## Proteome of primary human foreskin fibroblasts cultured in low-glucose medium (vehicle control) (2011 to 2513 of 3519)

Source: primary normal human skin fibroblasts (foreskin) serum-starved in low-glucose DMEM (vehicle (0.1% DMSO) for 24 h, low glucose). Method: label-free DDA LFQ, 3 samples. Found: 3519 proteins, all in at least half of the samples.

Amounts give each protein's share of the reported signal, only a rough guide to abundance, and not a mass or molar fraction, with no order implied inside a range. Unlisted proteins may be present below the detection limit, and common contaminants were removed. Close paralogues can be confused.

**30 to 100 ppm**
gene,accession
ACACA,Q13085
ACOT1/ACOT2,Q86TX2
AFG3L2,Q9Y4W6
AGO2,Q9UKV8
ALDH16A1,Q8IZ83
ALG1,Q9BT22
APOBEC3C,Q9NRW3
ARF5,P84085
ARL2,P36404
ARMT1,Q9H993
ARSB,P15848
ASMTL,O95671
BAG6,P46379
BCAS2,O75934
BCCIP,Q9P287
BID,P55957
BRK1,Q8WUW1
CACNA2D1,P54289
CBFB,Q13951
CCDC50,Q8IVM0
CDC42EP1,Q00587
CHP1,Q99653
CLASP1,Q7Z460
CMBL,Q96DG6
CNOT9,Q92600
COL14A1,Q05707
COMMD3,Q9UBI1
COPG2,Q9UBF2
COPZ2,Q9P299
COX7C,P15954
CSNK1A1/CSNK1A1L,P48729
CSTF1,Q05048
CSTF2,P33240
DDRGK1,Q96HY6
DHCR24,Q15392
DNAJB4,Q9UDY4
DNAJC10,Q8IXB1
DNAJC11,Q9NVH1
DNAJC7,Q99615
DNAJC9,Q8WXX5
DNMBP,Q6XZF7
DOCK5,Q9H7D0
EBP,Q15125
ECHDC1,Q9NTX5
ELMO2,Q96JJ3
EPS8L2,Q9H6S3
EXOC5,O00471
EXOC8,Q8IYI6
FAHD2A/FAHD2B,Q96GK7
FECH,P22830
FERMT3,Q86UX7
FHIP2A,Q5W0V3
FKBP15,Q5T1M5
FKBP7,Q9Y680
GAPVD1,Q14C86
GAR1,Q9NY12
GFM1,Q96RP9
GIPC1,O14908
GYS1,P13807
HEATR1,Q9H583
INPP5A,Q14642
IST1,P53990
ITGA1,P56199
IWS1,Q96ST2
KIFBP,Q96EK5
L3HYPDH,Q96EM0
LAMTOR1,Q6IAA8
LANCL2,Q9NS86
LNPEP,Q9UIQ6
LOX,P28300
LRRFIP2,Q9Y608
LSM8,O95777
LUC7L3,O95232
MAGT1,Q9H0U3
MAP7D1,Q3KQU3
MARCHF5,Q9NX47
MON2,Q7Z3U7
MRPL37,Q9BZE1
MRPS22,P82650
MSH6,P52701
MSRB3,Q8IXL7
MYO1E,Q12965
NDUFA11,Q86Y39
NDUFB4,O95168
NDUFS5,O43920
NDUFS8,O00217
NDUFV2,P19404
NECAP2,Q9NVZ3
NPM3,O75607
NTMT1,Q9BV86
NUP54,Q7Z3B4
OGA,O60502
OGT,O15294
PABPN1,Q86U42
PAIP1,Q9H074
PGAM5,Q96HS1
POLR2A,P24928
PON2,Q15165
PPID,Q08752
PPIH,O43447
PPM1F,P49593
PPP6R3,Q5H9R7
PRKD1,Q15139
PSMD10,O75832
PTRHD1,Q6GMV3
QDPR,P09417
RABEP2,Q9H5N1
RABGAP1,Q9Y3P9
RACGAP1,Q9H0H5
RAE1,P78406
RNPS1,Q15287
RP2,O75695
RPA3,P35244
RPS27A/UBB/UBC,P62979
RTCA,O00442
SAMD9,Q5K651
SCRIB,Q14160
SDCBP,O00560
SDF2L1,Q9HCN8
SDHC,Q99643
SEC16A,O15027
SEC62,Q99442
SEH1L,Q96EE3
SEL1L,Q9UBV2
SEPHS1,P49903
SEPTIN8,Q92599
SGCD,Q92629
SH3GLB2,Q9NR46
SH3PXD2B,A1X283
SLC44A2,Q8IWA5
SMAD3/SMAD2,P84022
SOAT1,P35610
SP100,P23497
SPC24,Q8NBT2
SRC,P12931
STIM1,Q13586
SYPL1,Q16563
TAF15,Q92804
TBC1D15,Q8TC07
TCOF1,Q13428
TM9SF4,Q92544
TMCO1,Q9UM00
TOLLIP,Q9H0E2
TSFM,P43897
TTN,Q8WZ42
TUBGCP2,Q9BSJ2
TYMP,P19971
UBE2O,Q9C0C9
UBE3C,Q15386
UBQLN2,Q9UHD9
UQCRH,P07919
URM1,Q9BTM9
USP10,Q14694
USP15,Q9Y4E8
WDR82,Q6UXN9
ZC3H15,Q8WU90

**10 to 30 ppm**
gene,protein_id
AAK1,Q2M2I8
ABHD10,Q9NUJ1
ACADSB,P45954
ADAM10,O14672
ADPRS,Q9NX46
AFAP1,Q8N556
AGL,P35573
AGPAT1,Q99943
AIDA,Q96BJ3
ALDH4A1,P30038
AP3S1,Q92572
APOL2,Q9BQE5
ARFGAP1,Q8N6T3
ARFGAP2,Q8N6H7
ARFGEF1,Q9Y6D6
ARHGEF7,Q14155
ATG5,Q9H1Y0
ATP5F1EP2/ATP5F1E,Q5VTU8
ATP5IF1,Q9UII2
ATP6V1D,Q9Y5K8
ATXN2,Q99700
BCL2L13,Q9BXK5
BDH2,Q9BUT1
BPNT2,Q9NX62
BROX,Q5VW32
BYSL,Q13895
CBS,P35520
CCDC22,O60826
CD276,Q5ZPR3
CDH11,P55287
CELF1,Q92879
CHCHD2/CHCHD2P9,Q9Y6H1
CHID1,Q9BWS9
CHMP1A,Q9HD42
CHMP5,Q9NZZ3
CHTOP,Q9Y3Y2
CIAPIN1,Q6FI81
CISD2,Q8N5K1
CIT,O14578
CLPX,O76031
CNPY3,Q9BT09
CNRIP1,Q96F85
COA3,Q9Y2R0
COASY,Q13057
COL5A1,P20908
COMMD4,Q9H0A8
COX20,Q5RI15
CPSF1,Q10570
CPSF3,Q9UKF6
CRAT,P43155
CSTF3,Q12996
DAG1,Q14118
DAP3,P51398
DCPS,Q96C86
DCUN1D1,Q96GG9
DDX27,Q96GQ7
DDX3Y,O15523
DECR2,Q9NUI1
DERL1,Q9BUN8
DFFA,O00273
DHRS1,Q96LJ7
DIAPH2,O60879
DIPK2A,Q8NDZ4
DOHH,Q9BU89
DR1,Q01658
DRG2,P55039
DUSP3,P51452
EBNA1BP2,Q99848
ECM1,Q16610
EFL1,Q7Z2Z2
EIF2B3,Q9NR50
EIF4G3,O43432
ELAC2,Q9BQ52
ELP1,O95163
EMC2,Q15006
EMC3,Q9P0I2
EMC7,Q9NPA0
EML2,O95834
EML4,Q9HC35
ERAP2,Q6P179
ERLEC1,Q96DZ1
EXOC1,Q9NV70
FAF1,Q9UNN5
FAM3C,Q92520
FHL3,Q13643
FHOD1,Q9Y613
FIP1L1,Q6UN15
FXR2,P51116
FYCO1,Q9BQS8
FZD7,O75084
GAK,O14976
GALE,Q14376
GLYR1,Q49A26
GMPR2,Q9P2T1
GNAQ,P50148
GNB4,Q9HAV0
GNG2,P59768
GNL3,Q9BVP2
GOLGA4,Q13439
GOSR2,O14653
GPSM1,Q86YR5
GRWD1,Q9BQ67
GTPBP1,O00178
GTPBP4,Q9BZE4
HABP2,Q14520
HACD2,Q6Y1H2
HAT1,O14929
HDAC1,Q13547
HECTD3,Q5T447
HSPA13,P48723
IAH1,Q2TAA2
ICAM1,P05362
IDH3G,P51553
IDI1,Q13907
IFIT3,O14879
IGF2BP1,Q9NZI8
IGFBP4,P22692
IMPDH1,P20839
INPPL1,O15357
IPO11,Q9UI26
ISOC2,Q96AB3
ITPA,Q9BY32
KGD4,P82909
KIF2A,O00139
KYAT3,Q6YP21
LAMTOR5,O43504
LBR,Q14739
LEMD3,Q9Y2U8
LGALS3BP,Q08380
LHPP,Q9H008
LIMS2,Q7Z4I7
LIPA,P38571
LLGL1,Q15334
LPCAT1,Q8NF37
LSM1,O15116
LSM6,P62312
M6PR,P20645
MAN2A1,Q16706
MAP1LC3A,Q9H492
MCCC2,Q9HCC0
MCFD2,Q8NI22
ME2,P23368
MFF,Q9GZY8
MGAT1,P26572
MMUT,P22033
MRGPRF,Q96AM1
MRI1,Q9BV20
MRPL13,Q9BYD1
MRPL18,Q9H0U6
MRPL4,Q9BYD3
MRPL44,Q9H9J2
MRPL47,Q9HD33
MRPS7,Q9Y2R9
MRPS9,P82933
MT-CO1,P00395
MTOR,P42345
MTX1,Q13505
MTX2,O75431
NAA25,Q14CX7
NAGLU,P54802
NAPG,Q99747
NBAS,A2RRP1
NDUFA12,Q9UI09
NDUFA6,P56556
NDUFA7,O95182
NDUFB1,O75438
NDUFC2/NDUFC2-KCTD14,O95298
NDUFS4,O43181
NDUFS6,O75380
NDUFS7,O75251
NEU1,Q99519
NFIC,P08651
NFKB1,P19838
NFS1,Q9Y697
NHLRC2,Q8NBF2
NIF3L1,Q9GZT8
NIT1,Q86X76
NOC2L,Q9Y3T9
NOLC1,Q14978
NOP2,P46087
NR3C1,P04150
NT5C,Q8TCD5
NUDT2,P50583
NUDT4/NUDT11/NUDT10,Q9NZJ9
NUMBL,Q9Y6R0
NUP153,P49790
NUP35,Q8NFH5
NUP37,Q8NFH4
NXF1,Q9UBU9
OSBPL3,Q9H4L5
OVCA2,Q8WZ82
PARN,O95453
PC,P11498
PCID2,Q5JVF3
PDCD11,Q14690
PDE12,Q6L8Q7
PDS5B,Q9NTI5
PDXDC1,Q6P996
PEAK1,Q9H792
PEF1,Q9UBV8
PES1,O00541
PGP,A6NDG6
PI4KA,P42356
PIGT,Q969N2
PIP4K2A,P48426
PIP5K1C,O60331
PKD1,P98161
PKD2,Q13563
PKN1,Q16512
PKN2,Q16513
PLBD2,Q8NHP8
PLEKHO2,Q8TD55
PLRG1,O43660
PNPO,Q9NVS9
PNPT1,Q8TCS8
POLDIP2,Q9Y2S7
PPCS,Q9HAB8
PPIF,P30405
PPIL3,Q9H2H8
PPP1CC,P36873
PPP1R14B,Q96C90
PPP1R2/PPP1R2B,P41236
PPP1R9B,Q96SB3
PPP2R5E,Q16537
PPP4C,P60510
PRKG1,Q13976
PRPF3,O43395
PRPSAP2,O60256
PRRC1,Q96M27
PRSS12,P56730
PTCD3,Q96EY7
PTGES2,Q9H7Z7
PTK2,Q05397
PTPN12,Q05209
PURB,Q96QR8
PVR,P15151
PWP1,Q13610
PYM1,Q9BRP8
QNG1,Q5T6V5
RAB11FIP5,Q9BXF6
RAB35,Q15286
RAB8B,Q92930
RABGGTA,Q92696
RAD21,O60216
RAP1A,P62834
RAP2C,Q9Y3L5
RAVER1,Q8IY67
RBFOX2/RBFOX1/RBFOX3,O43251
RBM17,Q96I25
RBMS2,Q15434
RFC2,P35250
RGS10,O43665
RMDN3,Q96TC7
RND3,P61587
RPA2,P15927
RPP30,P78346
RRAGA/RRAGB,Q7L523
RRAGC/RRAGD,Q9HB90
SACS,Q9NZJ4
SAP18,O00422
SCAMP1,O15126
SCPEP1,Q9HB40
SCUBE3,Q8IX30
SELENOM,Q8WWX9
SF3A2,Q15428
SF3B5,Q9BWJ5
SGTB,Q96EQ0
SLC16A1,P53985
SLC25A22/SLC25A18,Q9H936
SLC25A4,P12235
SLC30A7,Q8NEW0
SLC39A14,Q15043
SLC44A1,Q8WWI5
SLC7A1,P30825
SMPD1,P17405
SMPD4,Q9NXE4
SNAP29,O95721
SNW1,Q13573
SPART,Q8N0X7
SQSTM1,Q13501
SRR,Q9GZT4
SSH3,Q8TE77
STAM2,O75886
STK38,Q15208
STK39,Q9UEW8
STRN,O43815
STRN3,Q13033
STUB1,Q9UNE7
STX5,Q13190
SUPT5H,O00267
SVIL,O95425
SYNC,Q9H7C4
TBC1D13,Q9NVG8
TBC1D23,Q9NUY8
TBCC,Q15814
TBL1XR1,Q9BZK7
TBL3,Q12788
TDRD7,Q8NHU6
TEX10,Q9NXF1
TFPI,P10646
THUMPD1,Q9NXG2
TIGAR,Q9NQ88
TJP2,Q9UDY2
TKFC,Q3LXA3
TMED1,Q13445
TMED5,Q9Y3A6
TMEM87A,Q8NBN3
TMT1A,Q9H8H3
TNS3,Q68CZ2
TOM1L2,Q6ZVM7
TOR1AIP2,Q8NFQ8
TOR4A,Q9NXH8
TPMT,P51580
TRA2A,Q13595
TRADD,Q15628
TRAM2,Q15035
TRIP12,Q14669
TSR1,Q2NL82
TUBGCP3,Q96CW5
UBE2L6,O14933
UPF2,Q9HAU5
UQCRQ,O14949
USP47,Q96K76
VAC14,Q08AM6
VKORC1L1,Q8N0U8
VPS16,Q9H269
VPS26C,O14972
VPS28,Q9UK41
VPS4A,Q9UN37
WASF2,Q9Y6W5
WASHC2C/WASHC2A,Q9Y4E1
WDR11,Q9BZH6
WDR18,Q9BV38
WDR26,Q9H7D7
WDR44,Q5JSH3
WDR5,P61964
WLS,Q5T9L3
WNK1,Q9H4A3
XRN1,Q8IZH2
YIF1B,Q5BJH7
YLPM1,P49750
YTHDF2,Q9Y5A9
ZFPL1,O95159
ZFR,Q96KR1
ZNF326,Q5BKZ1
ZRANB2,O95218
ZW10,O43264